**Small molecules in muscle of adult male Palaemon serratus prawns**

Muscle was dissected from mature, wild-caught male common prawns (Palaemon serratus) kept in artificial seawater, then extracted with aqueous methanol and profiled by reversed-phase liquid chromatography with high-resolution mass spectrometry in positive mode.

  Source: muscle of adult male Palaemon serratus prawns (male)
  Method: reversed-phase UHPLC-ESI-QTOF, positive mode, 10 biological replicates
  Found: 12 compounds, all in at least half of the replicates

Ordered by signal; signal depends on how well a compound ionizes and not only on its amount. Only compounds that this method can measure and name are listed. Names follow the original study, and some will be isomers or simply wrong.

rank	compound	found_in
1	IMP	10/10
2	Glutathione	10/10
3	Mannose 1-phosphate	10/10
4	NAD+	10/10
5	Fructose 1-phosphate	9/10
6	Pantothenic acid	10/10
7	cGMP	10/10
8	N-Formylhistidine	10/10
9	Kynurenine	10/10
10	LPC O-18:1	7/10
11	LPC 17:0	7/10
12	S-Adenosylhomocysteine	10/10

IMP leads the list. In muscle it forms when AMP is deaminated during ATP breakdown, which continues after death, so its level partly reflects handling. The hexose phosphates annotated as mannose 1-phosphate and fructose 1-phosphate cannot be told apart from other sugar-phosphate isomers by mass alone.